Oryza sativa Os05g0382600, Os05g0382600 protein

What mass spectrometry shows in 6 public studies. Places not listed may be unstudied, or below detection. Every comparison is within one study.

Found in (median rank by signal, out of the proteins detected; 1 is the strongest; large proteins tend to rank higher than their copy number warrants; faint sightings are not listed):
- shoot — no. 140 of 4300 (1 study)
- shoot (Oryza sativa with Rhizoctonia solani) — no. 170 of 4300 (1 study)
- leaf — no. 600 of 7700 (4 studies, 140 to 4600)
- seedling — no. 680 of 4200 (1 study)

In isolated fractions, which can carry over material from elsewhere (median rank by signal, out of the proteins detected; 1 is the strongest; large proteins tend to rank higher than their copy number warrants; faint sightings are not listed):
- shoot, extracellular vesicles — no. 120 of 3900 (1 study)
- shoot, extracellular vesicles (Oryza sativa with Rhizoctonia solani) — no. 140 of 3300 (1 study)